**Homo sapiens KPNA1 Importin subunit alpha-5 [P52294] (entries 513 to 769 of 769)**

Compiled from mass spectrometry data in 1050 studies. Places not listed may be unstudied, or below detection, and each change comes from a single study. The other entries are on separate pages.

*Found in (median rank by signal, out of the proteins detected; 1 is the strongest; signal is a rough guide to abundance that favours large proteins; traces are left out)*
  Ewing sarcoma xenograft tumors (Homo sapiens with Mus musculus) [#2800 of 5600 (1 study)]
  iPSC-derived midbrain dopaminergic neurons [#3000 of 6800 (2 studies, 2200 to 3900)]
  proximal tubular epithelial cells [#3000 of 6400 (1 study)]
  cerebral cortex [#2900 of 6200 (2 studies, 2800 to 3000)]
  lung microvascular endothelial cells [#2500 of 4600 (1 study)]
  CD3+ T cells [#2100 of 3100 (1 study)]
  H1299 cells [#3200 of 7500 (2 studies, 2900 to 3600)]
  blood neutrophils [#2300 of 3900 (6 studies, 1200 to 3500)]
  pancreas [#3000 of 6300 (2 studies, 2900 to 3100)]
  AsPC-1 cells [#2700 of 5300 (2 studies, 2300 to 3200)]
  iPS cells [#2500 of 4300 (3 studies, 1800 to 3400)]
  colon mucosa [#2300 of 3700 (4 studies, 1800 to 3000)]
  subcutaneous adipose tissue [#2400 of 3900 (2 studies, 1100 to 3600)]
  cardiac organoids [#2700 of 5000 (2 studies, 2000 to 3300)]
  cartilage chondrocytes [#2100 of 3100 (1 study)]
  adrenal gland [#2700 of 4900 (2 studies, 1800 to 3500)]
  lung [#2900 of 5800 (5 studies, 1600 to 3200)]
  cancer-associated fibroblasts [#3100 of 6700 (2 studies, 3100 to 3200)]
  NB1 cells [#3500 of 8300 (2 studies, 2600 to 4300)]
  Calu-3 cells (Homo sapiens with Severe acute respiratory syndrome coronavirus 2) [#3300 of 7400 (3 studies, 2700 to 3300)]
  astrocytes [#2900 of 5600 (1 study)]
  peripheral blood AML blasts [#2800 of 5500 (1 study)]
  ABC-1 cells [#2200 of 3300 (1 study)]
  heart [#2500 of 4400 (2 studies, 2400 to 2700)]
  ChiPS4 cells [#2400 of 3900 (1 study)]
  colorectal tumor [#2400 of 4000 (3 studies, 1700 to 2600)]
  luminal progenitor cells [#2900 of 5800 (1 study)]
  Mast97 cells [#3600 of 8700 (1 study)]
  femoral artery [#2300 of 3600 (1 study)]
  honeycomb cyst airway [#2300 of 3500 (1 study)]
  hippocampus [#2800 of 5000 (2 studies, 2400 to 3100)]
  SK-N-BE(2)-C cells [#2700 of 4700 (1 study)]
  HLE-B3 cells [#2700 of 4600 (1 study)]
  tonsil [#2800 of 5000 (1 study)]
  retinal pigment epithelium [#3300 of 7100 (1 study)]
  SUM159PT cells [#2900 of 5600 (5 studies, 750 to 3600)]
  KYSE-270 cells [#3600 of 8300 (1 study)]
  skin [#2700 of 4800 (3 studies, 2600 to 2700)]
  lung adenocarcinoma cells [#3300 of 7100 (2 studies, 1800 to 4800)]
  SK-N-SH cells (Homo sapiens with Severe acute respiratory syndrome coronavirus 2) [#2700 of 4600 (1 study)]
  white matter [#2700 of 4700 (2 studies, 1700 to 3700)]
  DKFZ-BT40 cells [#3000 of 5600 (1 study)]
  craniopharyngioma [#2900 of 5300 (1 study)]
  VL-17A cells [#3100 of 6100 (1 study)]
  pancreatic duct-like organoids [#2900 of 5200 (2 studies, 2800 to 3000)]
  astrocytes (Homo sapiens with Severe acute respiratory syndrome coronavirus 2) [#3000 of 5600 (1 study)]
  HK-2 cells (Homo sapiens with Severe acute respiratory syndrome coronavirus 2) [#2600 of 4300 (1 study)]
  monocytes [#2500 of 3900 (1 study)]
  SU.86.86 cells [#3600 of 7900 (1 study)]
  HCCLM3 cells [#3100 of 5800 (1 study)]
  colorectal adenoma [#2900 of 5200 (2 studies, 2500 to 3400)]
  MDA-MB-231-LM2 cells [#3000 of 5600 (1 study)]
  CA1 region of hippocampus [#3000 of 5300 (1 study)]
  KURAMOCHI cells [#2900 of 5100 (1 study)]
  AC16 cells (Homo sapiens with Severe acute respiratory syndrome coronavirus 2) [#2700 of 4400 (1 study)]
  IGROV1 cells [#2900 of 5200 (1 study)]
  medulloblastoma [#3600 of 7700 (2 studies, 3000 to 4200)]
  urothelial tumoroids [#2500 of 3800 (1 study)]
  PNT1A cells [#3000 of 5300 (1 study)]
  OECM-1 cells [#3300 of 6700 (1 study)]
  SK-N-BE(2) cells (Homo sapiens with Human alphaherpesvirus 3) [#3100 of 5600 (1 study)]
  renal proximal tubular epithelial cells (Homo sapiens with BK polyomavirus) [#3500 of 7500 (1 study)]
  renal proximal tubular epithelial cells [#3600 of 7500 (1 study)]
  iPSC-derived dopaminergic neurons [#3800 of 8800 (1 study)]
  RH36 cells [#2700 of 4300 (1 study)]
  nasal epithelium ALI culture [#2700 of 4300 (1 study)]
  HUVEC-CS cells [#3200 of 5900 (1 study)]
  naive pluripotent stem cells [#2700 of 4300 (1 study)]
  nasal epithelium ALI culture (Homo sapiens with Severe acute respiratory syndrome coronavirus 2) [#2700 of 4300 (1 study)]
  AGS cells [#3000 of 5300 (3 studies, 2700 to 3200)]
  astrocytes (Homo sapiens with Human immunodeficiency virus 1 with Severe acute respiratory syndrome coronavirus 2) [#3100 of 5600 (1 study)]
  HepAD38 cells [#2800 of 4400 (1 study)]
  transplanted colon organoids [#2900 of 4700 (1 study)]
  HFF-1 cells (Homo sapiens with Human betaherpesvirus 5) [#3000 of 5100 (1 study)]
  BT40 cells [#2800 of 4600 (1 study)]
  T2 cells [#2900 of 4700 (1 study)]
  meibomian gland carcinoma cells [#2600 of 3800 (1 study)]
  cervical squamous cell carcinoma cells [#3400 of 6300 (1 study)]
  prostate cancer cells [#3600 of 7100 (3 studies, 1200 to 4000)]
  HCC1937 cells [#2700 of 4100 (1 study)]
  colon goblet cells [#3500 of 6800 (1 study)]
  ovarian carcinoma [#2800 of 4400 (1 study)]
  RC-K8 cells [#3800 of 7800 (1 study)]
  colon [#2900 of 4400 (5 studies, 1500 to 3400)]
  H4 cells [#3100 of 5100 (1 study)]
  metastatic pancreatic ductal adenocarcinoma tumor [#3600 of 7000 (1 study)]
  A549 cells (Homo sapiens with Simian adenovirus Y25 with Severe acute respiratory syndrome coronavirus 2) [#3500 of 6400 (1 study)]
  SiHa cells (Homo sapiens with Human papillomavirus type 16) [#2700 of 3900 (1 study)]
  limbal epithelial stem cells [#2800 of 4100 (1 study)]
  dentate gyrus [#3100 of 4900 (1 study)]
  KM12L4a cells [#3300 of 5600 (1 study)]
  hippocampal graft (Homo sapiens with Mus musculus) [#3900 of 7600 (1 study)]
  oral squamous cell carcinoma [#3000 of 4600 (1 study)]
  vertebra [#3400 of 5700 (1 study)]
  thoracic aorta [#3700 of 6800 (1 study)]
  skull [#3200 of 5100 (1 study)]
  ERα-CALUX cells [#3100 of 4700 (1 study)]
  enteroids [#3600 of 6300 (1 study)]
  myotubes [#3200 of 4800 (1 study)]
  exocrine pancreas [#3500 of 5800 (2 studies, 3300 to 3700)]
  esophagus [#3500 of 5900 (2 studies, 3100 to 4000)]
  left atrium [#3400 of 5300 (1 study)]
  mammary xenograft tumor (Homo sapiens with Mus musculus) [#4200 of 8100 (1 study)]
  NCI-H929 cells [#4300 of 8500 (1 study)]
  HPNE cells [#3300 of 4900 (1 study)]
  medulloblastoma tumor [#4200 of 8300 (1 study)]
  EGI-1 cells [#3600 of 5800 (1 study)]
  HFFF2 cells (Homo sapiens with Human betaherpesvirus 5) [#3900 of 6800 (1 study)]
  Merkel cell carcinoma xenograft tumor (Homo sapiens with Mus musculus) [#4900 of 11000 (1 study)]
  HPAF-II cells [#3300 of 4900 (1 study)]
  SNU-423 cells [#3900 of 6600 (1 study)]
  CD4+CCR6- T cells [#3400 of 5000 (1 study)]
  hESC-derived organoids [#4100 of 7200 (1 study)]
  jejunal enterocytes [#3900 of 6200 (1 study)]
  induced hepatocytes [#3800 of 5900 (1 study)]
  tumor pericytes [#3700 of 5600 (1 study)]
  right atrium [#3600 of 5300 (1 study)]
  prostate cancer organoids [#4200 of 7100 (1 study)]
  KM12 cells [#4100 of 6700 (1 study)]
  exocrine pancreas parenchyma [#3900 of 5900 (1 study)]
  Hep3B2.1-7 cells [#4100 of 6600 (1 study)]
  jejunal enteroids [#4200 of 6700 (1 study)]
  jejunal mucosa [#4100 of 6400 (1 study)]
  GSC456 glioblastoma stem cells [#4400 of 7000 (1 study)]
  JHOC-5 cells [#4400 of 6900 (2 studies, 3100 to 5700)]
  patient-derived tumoroids [#4500 of 6600 (1 study)]
  kidney [#4400 of 6400 (1 study)]
  choroid plexus organoids [#4400 of 6300 (1 study)]
  MEL202 R625G-DEG cells [#5400 of 7900 (1 study)]
  D283 Med cells [#6400 of 9600 (1 study)]

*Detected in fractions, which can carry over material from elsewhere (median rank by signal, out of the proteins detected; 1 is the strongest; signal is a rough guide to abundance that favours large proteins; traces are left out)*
  HEK293T cells, gel filtration complex fractions [#270 of 1500 (1 study)]
  HEK293F cells, nucleus [#530 of 5100 (1 study)]
  fibroblasts, cytosol (Homo sapiens with Murine respirovirus) [#710 of 5900 (1 study)]
  fibroblasts, cytosol [#740 of 6100 (1 study)]
  N/TERT keratinocytes, cell surface [#590 of 2800 (1 study)]
  HEK293F cells, cytoplasm [#840 of 5700 (1 study)]
  SU-DHL-5 cells, chromatin [#660 of 3400 (1 study)]
  T128 cells, cell surface [#620 of 2800 (1 study)]
  IMR-90 cells, insoluble fraction [#1100 of 7300 (1 study)]
  HEK293F cells, cytosol [#710 of 2900 (1 study)]
  pancreatic cancer cell lines, nucleus [#820 of 2800 (1 study)]
  brain white matter, myelin [#1100 of 4600 (1 study)]
  HEK293 cells, Sarkosyl-soluble fraction [#920 of 3300 (1 study)]
  NCCIT cells, membranes [#960 of 3400 (1 study)]
  virions (Zaire ebolavirus with Homo sapiens) [#980 of 3300 (1 study)]
  naive pluripotent stem cells, chromatin [#1300 of 5600 (1 study)]
  MDA-MB-231 cells, nucleus [#1200 of 4600 (1 study)]
  HEK293T cells, microsomes [#1600 of 6400 (1 study)]
  fibroblasts, nucleus (Homo sapiens with Murine respirovirus) [#1700 of 6600 (1 study)]
  fibroblasts, nucleus [#1700 of 6600 (1 study)]
  iPSC-derived cardiac fibroblast matrix, decellularized extracellular matrix [#1700 of 5700 (1 study)]
  cerebral cortex, microvessels [#1700 of 6100 (1 study)]
  fibroblasts, organelles (Homo sapiens with Murine respirovirus) [#1800 of 6700 (1 study)]
  fibroblasts, organelles [#2000 of 6700 (1 study)]
  IMR-90 cells, soluble fraction [#2000 of 7100 (1 study)]

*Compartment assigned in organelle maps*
  cytosol [U2OS cells, HEK293 cells, SGBS adipocytes, SGBS preadipocytes, iNeurons, iPSC-CMs, CFBE41o- cells, A549 cells]

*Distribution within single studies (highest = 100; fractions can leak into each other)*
  HT-29 cells 100, RKO cells 97, induced pluripotent stem cells 52
  Mono-Mac-6 cells 100, ML-2 cells 93, MM6 cells 92, PL-21 cells 87, down to MM1 cells 42
  PH5CH hepatocytes 100, SNU-387 cells 85, HuH-1 cells 74, SNU-182 cells 72, down to HepG2 cells 45
  NCI-H1975 cells 100, A431 cells 94, BLM cells 91, MCF7 cells 80, down to K562 cells 46
  Panc 10.05 cells 100, HPAC cells 86, SW1990 cells 68, PANC-1 cells 62, down to AsPC-1 cells 28
  PH5CM-LTb1 cells 100, PH5CH-LTm cells 98, PH5CH cells 82, SNU-387 cells 70, down to HepG2 cells 37
  NIH:OVCAR-3 cells 100, ES-2 cells 41, A2780 cells 38, SK-OV-3 cells 30, down to CaOV3 cells 15
  BT-549 cells 100, MDA-MB-231 cells 54, MCF10A cells 44

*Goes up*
  EBV infection (2 days) vs uninfected — primary B cells isolated from human peripheral blood and cultured — 1.4x (n=3)
  EBV infection (4 days) vs uninfected — primary B cells isolated from human peripheral blood and cultured — 1.4x (n=3)
  BT-549 triple-negative breast cancer cells vs non-tumorigenic MCF-10A cells — human BT-549 breast cancer cells vs human MCF-10A breast epithelial cells — 2.3x (n=9)
  Httex1 72Q vs Httex1 16Q — urea-soluble insoluble fraction of human HEK293 cells transfected with huntingtin exon 1 constructs — 5.2x (n=3)
  Httex1 72Q-GFP vs GFP alone — urea-soluble insoluble fraction of human HEK293 cells transfected with huntingtin exon 1 constructs — 2.2x (n=3)
  MG132 vs DMSO in complete medium — human HEK293T cells — 1.7x (n=4)
  LYSET knockout vs wild type — lysosomes purified from human HEK293T cells — 3x (n=3)
  25 µM mitragynine (24 h) vs DMSO vehicle — human HT-29 colorectal adenocarcinoma cells — 1.6x (n=5)
  50 µM mitragynine (24 h) vs DMSO vehicle — human HT-29 colorectal adenocarcinoma cells — 1.5x (n=5)
  MERS-CoV infection (24 h) vs mock — human Huh7 hepatoma cells — 1.4x (n=3)
  day 7 vs day 0 of differentiation — human imBMEP-A immortalized bone marrow erythroid progenitor cells — 1.6x (n=8)
  Ngn2-induced neurons (18 days) vs hiPSCs — human hiPSC-derived Ngn2-induced neurons vs human hiPSCs — 2.4x (n=2)
  day 4 vs day 0 of neuronal differentiation — H9 human embryonic stem cells differentiating into induced neurons by NGN2 induction — 1.5x (n=2)
  day 6 vs day 0 of neuronal differentiation — H9 human embryonic stem cells differentiating into induced neurons by NGN2 induction — 1.5x (n=2)
  day 8 vs day 0 of neuronal differentiation — H9 human embryonic stem cells differentiating into induced neurons by NGN2 induction — 1.6x (n=2)
  day 10 vs day 0 of neuronal differentiation — H9 human embryonic stem cells differentiating into induced neurons by NGN2 induction — 1.7x (n=2)
  day 12 vs day 0 of neuronal differentiation — H9 human embryonic stem cells differentiating into induced neurons by NGN2 induction — 1.7x (n=2)
  day 60 vs day 5 of maturation, cTnC D65A mutant — human iPSC-derived cardiomyocytes — 1.9x (n=3)
  iPSC-derived endothelial cells (day 21) vs undifferentiated iPSCs — human iPSC-derived endothelial cells vs human induced pluripotent stem cells — 1.8x (n=3)
  day 7 of neuronal differentiation vs undifferentiated iPSCs — human KOLF2.1J iPSCs differentiated into neurons in culture — 1.7x (n=5)
  day 10 of neuronal differentiation vs undifferentiated iPSCs — human KOLF2.1J iPSCs differentiated into neurons in culture — 1.7x (n=5)
  day 5 vs day 0 of doxycycline-induced NGN3 differentiation — human NGN3-inducible iPSC-derived neurons (NGN3m line) differentiated in culture — 1.9x (n=3)
  ATP6V1E1 knockdown vs non-targeting control — lysosomes isolated by Lyso-IP from human K562 CRISPRi cells (total lysosomal extract) — 1.3x (n=3)
  squamous cell carcinoma vs adenocarcinoma — primary non-small cell lung tumours from patients — 1.7x (n=24)
  day 10 vs day 1 of differentiation, with IGF1 — primary human myotubes differentiated in culture from skeletal muscle myoblasts in serum-free medium — 1.5x (n=4)
  neural progenitor cells vs pluripotent stem cells — neural progenitor cells differentiated from human induced pluripotent stem cells vs human induced pluripotent stem cells — 4.8x (n=6)
  heterozygous USP7 knockout vs wild type, differentiated — human SH-SY5Y neuroblastoma cells — 1.7x (n=3)

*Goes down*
  PeS-9 (4 µM, 48 h) vs DMSO vehicle — human 22Rv1 prostate cancer cells — 1.6x (n=3)
  gemcitabine (20 nM, 24 h) vs untreated — human A375 melanoma cells — 1.8x (n=3)
  LIN28B siRNA vs non-targeting control siRNA — human Daoy medulloblastoma cells — 1.7x (n=3)
  3D bioreactor vs 2D plate culture, supermeres — conditioned medium of human DiFi colorectal cancer cells — 4.8x (n=3)
  doxycycline-induced EWSR1-FLI1 knockdown vs untreated — human EW-1 Ewing sarcoma cells with doxycycline-inducible EWSR1-FLI1 shRNA — 1.8x (n=3)
  doxycycline-induced EWSR1-FLI1 knockdown vs untreated — human EW-7 Ewing sarcoma cells with doxycycline-inducible EWSR1-FLI1 shRNA — 1.7x (n=3)
  iPSC 201B7 vs parental dermal fibroblasts — human induced pluripotent stem cells 201B7 vs human dermal fibroblasts HDF1388 in culture — 1.6x (n=3)
  day 17 of differentiation vs day 0 iPSCs — human Ff-I01 iPSCs differentiated into hepatocyte-like cells in 2D culture — 1.8x (n=2)
  PMA vs untreated, in SNORD91A-inactivated cells — human K562 cells with SNORD91A gene inactivated — 1.7x (n=4)
  LNCaP prostate cancer cells vs benign RWPE-1 cells, both in MEM — human LNCaP prostate cancer cells vs human RWPE-1 benign prostate epithelial cells — 1.8x (n=3)
  formalin-fixed paraffin-embedded vs fresh frozen preservation — WHO grade I meningioma tumour tissue from patients — 1.6x (n=8)
  dexamethasone plus spironolactone 10 µM vs solvent control — human MM1.S multiple myeloma cells — 1.5x (n=4)
  day 59 duct-like organoids vs day 13 pancreatic progenitors — pancreatic cells differentiated in vitro from human embryonic stem cell line HUES8 — 1.4x (n=3)
  signet ring carcinoma cells vs non-cancerous epithelial cells — laser-microdissected cells from formalin-fixed prostate tissue of a patient with signet ring cell carcinoma — 1.5x (n=3)

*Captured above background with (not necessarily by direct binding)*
  FLAG-SPSB1 pull-down vs empty vector pull-down — anti-FLAG pull-downs from human 293FT cells — quantified only in SPSB1 bait (n=4)
  APEX-KCNK3 pull-down vs YFP or empty-vector control — streptavidin pull-downs of biotinylated proteins from human cells expressing APEX constructs — quantified only in APEX-KCNK3 (n=3)
  His-VAPA pull-down vs His-GFP alone — His-tag pull-downs from cultured human cells — 3.1x (n=4)
  SpCas9-Flag pull-down vs negative control pull-down — anti-FLAG pull-downs from human DU145 cells — 3.1x (n=3)
  RING1B pull-down vs IgG control, cycling cells — anti-RING1B pull-downs from human fibroblasts vs anti-IgG pull-downs from human fibroblasts — quantified only in Cycling RING1B (n=3)
  BirA*-ARGLU1 pull-down vs BirA* alone, both vehicle-treated — BioID streptavidin pull-downs of BirA*-ARGLU1 from human Flp-In T-REx 293 cells vs streptavidin pull-downs of BirA* control from human Flp-In T-REx 293 cells — quantified only in ARGLU1 vehicle (n=2)
  BirA*-GR pull-down vs BirA* alone, both with dexamethasone — BioID streptavidin pull-downs of BirA*-GR from human Flp-In T-REx 293 cells vs streptavidin pull-downs of BirA* control from human Flp-In T-REx 293 cells — quantified only in GR Dex (n=2)
  HDAC1-FLAG pull-down vs control pull-down — anti-FLAG pull-downs from human HAP1 cells — quantified only in HDAC1-FLAG (n=3)
  TSR1-GFP pull-down vs untagged control — anti-GFP pull-downs from human HCT116 cells — 7x (n=3)
  RPN11-tag pull-down vs untagged wild-type control, both crosslinked — streptavidin pull-downs from human HCT116 cells — 5.2x (n=2)
  wild-type HA-N-MYC pull-down vs control pull-down — anti-HA pull-downs from human HEK293 cells — 2.3x (n=2)
  P44L HA-N-MYC pull-down vs control pull-down — anti-HA pull-downs from human HEK293 cells — 3.6x (n=2)
  EPOP wild-type pull-down vs GFP alone — anti-FLAG pull-downs from human HEK293 cells stably expressing FLAG-HA-EPOP vs anti-FLAG pull-downs from human HEK293 cells stably expressing FLAG-HA-GFP — quantified only in EPOP WT (n=4)
  EPOP L40A pull-down vs GFP alone — anti-FLAG pull-downs from human HEK293 cells stably expressing FLAG-HA-EPOP vs anti-FLAG pull-downs from human HEK293 cells stably expressing FLAG-HA-GFP — quantified only in EPOP L40A (n=4)
  INTS10 pull-down vs GFP control — tandem affinity purifications from human HEK Flp-In cells — quantified only in INTS10 bait (n=4)
  INTS13 C-terminal deletion pull-down vs GFP control, EGF stimulation — tandem affinity purifications from human HEK Flp-In cells — 10x (n=4)
  INTS13 C-terminal deletion pull-down vs GFP control, heat stress — tandem affinity purifications from human HEK Flp-In cells — 11x (n=4)
  H1.2 pull-down vs empty beads — Strep-Tactin pull-downs from human HEK293T cell lysate — 200x (n=3)
  3xFLAG-RRP1B pull-down vs empty FLAG vector, with non-targeting siRNA — anti-FLAG pull-downs from human HEK293T cells — quantified only in RRP1B siCTRL (n=3)
  ZBTB7A-GFP pull-down vs GFP alone — anti-GFP chromatin pull-downs from human HEK293T cells with doxycycline-induced GFP-tagged protein — quantified only in ZBTB7A-GFP (n=2)
  FAM134C homodimer pull-down vs Venus fragments alone — anti-GFP pull-downs from human HEK293T cells transiently expressing split-Venus fragments — 2.7x (n=3)
  3xFLAG-DIDO1 pull-down vs empty vector — anti-FLAG pull-downs from human HEK293T cells transiently transfected with 3xFLAG constructs — 32x (n=3)
  3xFLAG-DIDO2 pull-down vs empty vector — anti-FLAG pull-downs from human HEK293T cells transiently transfected with 3xFLAG constructs — 3.9x (n=3)
  3xFLAG-DIDO2 ΔN pull-down vs empty vector — anti-FLAG pull-downs from human HEK293T cells transiently transfected with 3xFLAG constructs — 2.5x (n=3)
  3xFLAG-DIDO3 pull-down vs empty vector — anti-FLAG pull-downs from human HEK293T cells transiently transfected with 3xFLAG constructs — 17x (n=3); this study has 2 more such comparisons
  MBD3-3xFLAG pull-down vs untagged control pull-down — anti-FLAG pull-downs from nuclear extract of human induced pluripotent stem cells — quantified only in MBD3-FLAG (n=3)
  StcE E447D pull-down vs unenriched lysate — StcE E447D mucin pull-downs from human K562 leukemia cell lysate vs human K562 leukemia cell lysate — 9.3x (n=3)
  CXXC1 pull-down vs IgG control — anti-IgG, anti-CXXC1 and anti-SETD1 immunoprecipitations from human multiple myeloma cells — quantified only in CXXC1 IP (n=4)
  anti-USP15 IP vs IgG IP, both after mitomycin C — immunoprecipitates from human MV4-11 acute myeloid leukemia cells — 2.2x (n=3)
  V5-CT45 pull-down vs V5 alone — anti-V5 pull-downs from human OVCAR5 ovarian cancer cells — 3x (n=3)
  XPC-GFP pull-down vs GFP-NLS pull-down, both UV-C irradiated — anti-GFP pull-downs from human U2OS (FRT) XPC-knockout cells expressing GFP-tagged proteins — 3.5x (n=4)
  GFP-VPS4a pull-down vs GFP control pull-down — anti-GFP pull-downs from human U2OS cells — quantified only in VPS4a bait (n=3)
  FLAG-MRG15 wild type pull-down vs empty vector, no UV — anti-FLAG pull-downs from human U2OS cells overexpressing N-terminally FLAG-tagged constructs — 12x (n=2)
  FLAG-MRG15 wild type pull-down vs empty vector, 1 h after UV — anti-FLAG pull-downs from human U2OS cells overexpressing N-terminally FLAG-tagged constructs — 11x (n=2)
  MX2-TurboID fusion vs TurboID released from MX2 (T2A control), no interferon — streptavidin pull-downs of biotinylated proteins from human U87-MG cells expressing doxycycline-induced MX2 constructs with TurboID — 2.1x (n=4)
  MX2-TurboID fusion vs TurboID released from MX2 (T2A control), both infected with HSV-1 — streptavidin pull-downs of biotinylated proteins from human U87-MG cells expressing doxycycline-induced MX2 constructs with TurboID — 2.2x (n=4)
  ARID1A antibody pull-down vs IgG control — anti-ARID1A co-immunoprecipitations from human UROtsa urothelial cells — 3.6x (n=3)

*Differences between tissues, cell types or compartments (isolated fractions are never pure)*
  primary adipocytes vs stromal vascular fraction — Homo sapiens — 1.7x higher (n=7)
  isolated cerebral vessels vs bulk cortical tissue — cortical brain tissue of healthy adult humans — 2.2x higher (n=4)
  nucleus vs cytoplasm in mock-infected cells — Homo sapiens cultured cells — 2.5x higher (n=4)
  fibroblasts vs iPSCs — Homo sapiens — 1.5x higher (n=3)
  foreskin fibroblasts vs H9 embryonic stem cells — Homo sapiens — 1.6x higher (n=3)
  foreskin fibroblasts vs HS980 embryonic stem cells — Homo sapiens — 1.4x higher (n=3)
  nuclear vs cytoplasmic fraction, mock-infected — Homo sapiens foreskin fibroblasts — 1.5x higher (n=3)
  nuclear fraction vs cytoplasmic fraction — Homo sapiens HEK293F cells — 2x higher (n=4)
  HepG2 cells vs PH5CH hepatocytes — Homo sapiens — 2.1x lower (n=3)
  HT-29 cells vs iPSCs — Homo sapiens — 1.9x higher (n=3)
  HUVECs vs iPSCs — Homo sapiens — 1.8x higher (n=3)
  hiPS cells vs HEK293 cells, both carrying inducible KRAB-dCas9 — Homo sapiens — 1.8x lower (n=3)
  KURAMOCHI vs NIHOVCAR3 cells — Homo sapiens — 4x lower (n=6)
  RKO cells vs iPSCs — Homo sapiens — 1.9x higher (n=3)

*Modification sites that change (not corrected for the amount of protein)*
  S18 phosphorylation (P52294): 10% serum (10 min) vs untreated — human BT-474 cells — 4.9x lower (n=4)